**Staphylococcus aureus SAOUHSC_00834 Thioredoxin, putative**

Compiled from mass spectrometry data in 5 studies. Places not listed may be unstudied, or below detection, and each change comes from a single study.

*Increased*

- 3.13 µM I16 vs DMSO, exponential phase — Staphylococcus aureus NCTC 8325 cultures in exponential growth phase — 1.7× (n=3)
- 3.13 µM I16 vs DMSO, stationary phase — Staphylococcus aureus NCTC 8325 cultures in stationary growth phase — 1.7× (n=3)

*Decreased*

- A549 cell infection environment vs TSB medium — ciprofloxacin-resistant Staphylococcus aureus (strain NCTC 8325 background) — 2.4× (n=3)
- monensin-resistant mutant 3 vs susceptible parent strain — Staphylococcus aureus USA300 JE2 strains grown in Mueller-Hinton broth — 1.3× (n=2)

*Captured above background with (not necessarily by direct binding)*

- ABP2 probe (5 uM) vs DMSO — activity-based probe pull-downs from Staphylococcus aureus cells — 2.7× (n=3)
- ABP3 probe (5 uM) vs DMSO — activity-based probe pull-downs from Staphylococcus aureus cells — 3.2× (n=3)

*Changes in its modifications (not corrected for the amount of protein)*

- S6 phosphorylation (Q2G000): stp deletion vs wild type — Staphylococcus aureus cultures exposed to acidic DMEM — 2.2× higher (n=4)
- S88 phosphorylation (Q2G000): acidic pH 5.5 vs pH 7.4, wild type — Staphylococcus aureus NCTC 8325 cells — 3.2× higher (n=4)